Glycosyl transferase, group 1 (SAOUHSC_00974), Staphylococcus aureus

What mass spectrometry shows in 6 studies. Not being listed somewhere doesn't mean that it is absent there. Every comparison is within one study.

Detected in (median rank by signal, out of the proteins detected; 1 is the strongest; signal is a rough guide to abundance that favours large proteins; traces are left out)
- cultured cells; no. 830 of 1500 (5 studies, 370 to 950)

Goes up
- ciprofloxacin-resistant Staphylococcus aureus (strain NCTC 8325 background) vs ciprofloxacin-sensitive Staphylococcus aureus (strain NCTC 8325 background) | ciprofloxacin-resistant vs ciprofloxacin-sensitive strain, both in TSB medium | 2-fold (n=3)
- Staphylococcus aureus USA300 JE2 strains grown in Mueller-Hinton broth | monensin-resistant mutant 3 vs susceptible parent strain | 1.5-fold (n=2)